Partners of a dsRNA-binding-deficient ADAR1 p150 mutant in interferon-treated human Flp-In T-REx 293 cells

The p150 isoform of ADAR1 is the interferon-inducible, cytoplasmic form of this RNA-editing enzyme. In the EAA mutant, its dsRNA-binding domains can no longer bind double-stranded RNA. The Strep II-tagged p150 EAA mutant was pulled down from interferon-treated human Flp-In T-REx 293 cells and compared with Strep-tagged GFP from interferon-treated cells.

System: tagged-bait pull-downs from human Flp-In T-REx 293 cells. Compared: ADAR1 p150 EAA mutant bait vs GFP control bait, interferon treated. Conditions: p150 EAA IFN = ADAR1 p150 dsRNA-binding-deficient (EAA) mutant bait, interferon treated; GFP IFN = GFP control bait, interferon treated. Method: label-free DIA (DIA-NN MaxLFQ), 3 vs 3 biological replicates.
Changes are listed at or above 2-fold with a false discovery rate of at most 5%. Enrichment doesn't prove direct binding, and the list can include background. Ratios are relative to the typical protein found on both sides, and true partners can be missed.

Of 1977 proteins compared, 49 were enriched.

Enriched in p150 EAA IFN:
Double-stranded RNA-specific adenosine deaminase (ADAR): 100-fold, 3/3 agree, q=5e-05; BAG family molecular chaperone regulator 2 (BAG2): 19-fold, 3/3 agree, q=0.0007; Multifunctional protein CAD (CAD): 17-fold, 3/3 agree, q=7e-05; Hsp70-binding protein 1 (HSPBP1): 13-fold, 3/3 agree, q=0.002; DnaJ homolog subfamily C member 11 (DNAJC11): 12-fold, 3/3 agree, q=0.003; Heat shock 70 kDa protein 1A (HSPA1A/HSPA1B): 8.6-fold, 3/3 agree, q=0.004; Insulin-like growth factor 2 mRNA-binding protein 2 (IGF2BP2): 8.5-fold, 3/3 agree, q=0.03; Heat shock 70 kDa protein 6 (HSPA6): 8.4-fold, 3/3 agree, q=0.005; Heat shock 70 kDa protein 1-like (HSPA1L): 6.7-fold, 3/3 agree, q=0.005; Serine/threonine-protein phosphatase PGAM5, mitochondrial (PGAM5): 6.6-fold, 3/3 agree, q=0.009; E3 ubiquitin-protein ligase CHIP (STUB1): 6.4-fold, 3/3 agree, q=0.004; MICOS complex subunit MIC60 (IMMT): 5.8-fold, 3/3 agree, q=0.01; Galectin-3-binding protein (LGALS3BP): 5.8-fold, 3/3 agree, q=0.005; ATP-dependent RNA helicase DHX30 (DHX30): 5.6-fold, 3/3 agree, q=0.05; ATP-dependent RNA helicase A (DHX9): 5.3-fold, 3/3 agree, q=0.005; Heat shock 70 kDa protein 13 (HSPA13): 4.8-fold, 3/3 agree, q=0.04; Structural maintenance of chromosomes protein 3 (SMC3): 4.7-fold, 3/3 agree, q=0.006; Heat shock cognate 71 kDa protein (HSPA8): 4.3-fold, 3/3 agree, q=0.03; CDGSH iron-sulfur domain-containing protein 1 (CISD1): 4.2-fold, 3/3 agree, q=0.03; Structural maintenance of chromosomes protein 1A (SMC1A): 4-fold, 3/3 agree, q=0.01; tRNA (34-2'-O)-methyltransferase regulator WDR6 (WDR6): 3.9-fold, 3/3 agree, q=0.03; MICOS complex subunit MIC19 (CHCHD3): 3.6-fold, 3/3 agree, q=0.05; Prolyl 4-hydroxylase subunit alpha-1 (P4HA1): 3.4-fold, 3/3 agree, q=0.03; Cytoplasmic dynein 1 heavy chain 1 (DYNC1H1): 3.1-fold, 3/3 agree, q=0.05; Heterogeneous nuclear ribonucleoprotein U-like protein 1 (HNRNPUL1): 3-fold, 3/3 agree, q=0.03; Eukaryotic translation initiation factor 3 subunit A (EIF3A): 2.9-fold, 3/3 agree, q=0.04; NADH dehydrogenase [ubiquinone] 1 alpha subcomplex subunit 11 (NDUFA11): 2.6-fold, 3/3 agree, q=0.05.
Solute carrier family 2, facilitated glucose transporter member 1 (SLC2A1): 2.6-fold, 3/3 agree, q=0.03; Clathrin heavy chain 1 (CLTC): 2.6-fold, 3/3 agree, q=0.05; Monocarboxylate transporter 1 (SLC16A1): 2.4-fold, 3/3 agree, q=0.03; Sodium/potassium-transporting ATPase subunit alpha-1 (ATP1A1): 2.2-fold, 3/3 agree, q=0.05.

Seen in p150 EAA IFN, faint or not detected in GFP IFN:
BAG family molecular chaperone regulator 5 (BAG5): 3/3 replicates; Mitochondrial import receptor subunit TOM40 homolog (TOMM40): 3/3 replicates; Mitochondrial glutamate carrier 2 (SLC25A18/SLC25A22): 3/3 replicates; Stearoyl-CoA desaturase 5 (SCD5): 3/3 replicates; Disintegrin and metalloproteinase domain-containing protein 9 (ADAM9): 3/3 replicates; Antigen peptide transporter 2 (TAP2): 3/3 replicates; Large ribosomal subunit protein bL9m (MRPL9): 3/3 replicates; E3 ubiquitin-protein ligase TRIM38 (TRIM38): 3/3 replicates; Translocating chain-associated membrane protein 1 (TRAM1): 3/3 replicates; Mitogen-activated protein kinase 12 (MAPK12): 3/3 replicates; tRNA N6-adenosine threonylcarbamoyltransferase (OSGEP): 3/3 replicates; Kelch-like ECH-associated protein 1 (KEAP1): 3/3 replicates; Elongator complex protein 3 (ELP3): 3/3 replicates; Survival motor neuron protein (SMN1): 3/3 replicates; Small ribosomal subunit protein bS1m (MRPS28): 3/3 replicates; Superkiller complex protein 2 (SKIC2): 3/3 replicates; Serine/threonine-protein kinase WNK1 (WNK1): 3/3 replicates; DNA-directed RNA polymerase, mitochondrial (POLRMT): 3/3 replicates.

Hsp70 chaperones and their regulators dominate the enriched set: HSPA1A/HSPA1B, HSPA6, HSPA1L, HSPA8, HSPBP1, BAG2 and STUB1. Several mitochondrial proteins are also enriched, including PGAM5, DNAJC11 and the MICOS subunits IMMT and CHCHD3. The RNA-binding proteins IGF2BP2, DHX30 and DHX9 are enriched about 5- to 9-fold.